Title: MORF/ORRM1/DAG-like MORF domain-containing protein (VIT_12s0035g00240) in Vitis vinifera

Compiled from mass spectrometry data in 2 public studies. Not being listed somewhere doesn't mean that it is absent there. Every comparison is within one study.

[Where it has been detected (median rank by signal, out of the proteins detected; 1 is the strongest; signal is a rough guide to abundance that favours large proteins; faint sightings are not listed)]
berry mesocarp [#890 of 1400 (1 study)]
leaf petiole (Vitis vinifera with Grapevine red blotch virus) [#2000 of 4000 (1 study)]
leaf petiole [#2200 of 3900 (1 study)]

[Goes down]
veraison vs pre-veraison [berry mesocarp of Niagara Rosada grapevine]: 1.8x (n=3)